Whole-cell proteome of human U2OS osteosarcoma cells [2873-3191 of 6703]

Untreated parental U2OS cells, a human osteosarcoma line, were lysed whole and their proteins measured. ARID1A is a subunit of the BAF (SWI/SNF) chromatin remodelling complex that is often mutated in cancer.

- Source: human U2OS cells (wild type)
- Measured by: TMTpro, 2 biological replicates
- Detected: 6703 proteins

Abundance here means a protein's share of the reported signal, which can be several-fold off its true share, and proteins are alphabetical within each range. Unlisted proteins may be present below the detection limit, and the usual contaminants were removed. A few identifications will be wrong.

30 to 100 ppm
- AAAS
- AARSD1
- ACADS
- ACADSB
- ACOX3
- ACSF2
- ACSL4
- ACTR1A
- ACY1
- ADGRE5
- ADNP2
- ADPRS
- AFAP1
- AGK
- AGRN
- AHCYL1
- AKAP8
- ALDH5A1
- ALG2
- ANAPC2
- ANAPC5
- ANO6
- APRT
- ARF5
- ARL15
- ARMCX1
- ASRGL1
- ATG4B
- ATG5
- ATPAF1
- BLTP2
- BLTP3A
- BMI1
- BRIP1
- BTF3L4
- C11orf68
- C2CD5
- C2orf69
- C6orf89
- CARMIL1
- CBS
- CC2D1A
- CCNB1
- CDC42BPA
- CDC73
- CDK4
- CDK7
- CEMIP2
- CENPH
- CEP97
- CHAF1A
- CHCHD3
- CHLSN
- CHMP5
- CLDND1
- CLK1
- CLP1
- CMPK1
- CNOT9
- COG2
- COL3A1
- COL6A1
- COMMD5
- CORO1A
- CRELD2
- CSTF1
- CYC1
- DCTD
- DDI2
- DDRGK1
- DHRS4
- DIABLO
- DIAPH2
- DMAC2L
- DMXL2
- DNAJB2
- DPH5
- EDIL3
- EHHADH
- EIF4H
- ELOA
- EMC2
- EPB41
- EPHB2
- EPN1
- ESYT2
- FAM111B
- FAM120B
- FAM98C
- FECH
- FKBP7
- FOXRED1
- FSAF1
- GCA
- GLB1
- GMPPA
- GMPPB
- GNAI3
- GNB4
- GOLPH3
- GORASP2
- GSDME
- GTF2F1
- GYG1
- H2AX
- H3C1
- H3C15
- H3Y2
- HARS2
- HAUS3
- HDAC1
- HEATR3
- HELZ
- HELZ2
- HINT2
- HIP1
- HLTF
- HMGB2
- HNRNPH2
- HOMER1
- HOOK3
- HSDL1
- IKBKB
- IKBKG
- IMP4
- INTS10
- INTS11
- INTS4
- IRAK1
- ITCH
- ITSN1
- KCTD10
- KDM5B
- KIN
- KNL1
- LACTB2
- LCP1
- LRP6
- LRRC1
- LRRC14
- LRWD1
- LSM7
- MAGI1
- MAP1LC3B
- MAPK3
- MARCKSL1
- MAVS
- MCAT
- MCM3AP
- MED15
- MEPCE
- MGA
- MGST3
- MICU2
- MIS12
- MKRN2
- MRI1
- MRPL16
- MRPL20
- MRPL21
- MRPL22
- MRPL24
- MRPL41
- MRPL45
- MRPS25
- MSH3
- MTIF2
- MTPN
- MYO18B
- MYO5B
- N4BP1
- NAA10
- NCBP2
- NECAP1
- NELFA
- NFIC
- NME2
- NOL10
- NOP53
- NSMCE3
- NT5C2
- NT5DC3
- NUBP2
- NUDCD2
- NUDT16L1
- NVL
- OGFOD1
- OPLAH
- ORC5
- OSGEP
- OSTF1
- PAFAH1B2
- PAIP1
- PANK4
- PDCL3
- PDE12
- PHF5A
- PHPT1
- PIGK
- PLIN2
- POLR2G
- POU2F1
- PPCS
- PPIC
- PPIL1
- PPIL4
- PPP1CB
- PPP1R21
- PPP4C
- PPP6R1
- PRAME
- PRKAR2B
- PRKCD
- PRPS2
- PRPSAP2
- PSMF1
- PTAR1
- PXDN
- PXN
- RAB11FIP1
- RAB11FIP5
- RAB1B
- RAB23
- RAB35
- RANBP3
- RAP1B
- RBBP9
- RBM6
- RECQL4
- RELCH
- RICTOR
- RMND1
- RPA2
- RPP38
- RPP40
- RPTOR
- SAMD4B
- SCFD2
- SCYL1
- SDC4
- SDF2L1
- SEC24A
- SEC62
- SLC20A1
- SLX9
- SMC6
- SMG5
- SNRNP40
- SNRPD3
- SNX27
- SNX3
- SPARC
- SPATA20
- SRGAP2
- SRP19
- STAT6
- STK26
- STRN4
- STUB1
- STX12
- STXBP1
- SURF6
- SYNJ2
- TAF2
- TANC1
- TAP1
- TAPBP
- TASOR
- TBC1D10A
- TBC1D13
- TBCC
- TBL1XR1
- TBL2
- TDRD7
- TEFM
- TERF2
- TFB1M
- TFCP2
- TMEM33
- TMEM97
- TMSB10
- TNPO2
- TOP3A
- TOR1A
- TPRKB
- TRA2A
- TRAM1
- TRAM2
- TRAPPC4
- TRAPPC8
- TRIM16
- TRIP4
- TSR2
- TTI1
- TTN
- TUBG1
- TXLNG
- UAP1L1
- UBA5
- UBE2D2
- UBE2T
- UBQLN4
- UBXN6
- UHRF2
- UNC13D
- USP36
- VAMP7
- VAV2
- VPS13A
- VPS37B
- VPS41
- VTA1
- WDR7
- WDR77
- YTHDC2
- ZC3H18
- ZMYM4
- ZNF318
- ZWILCH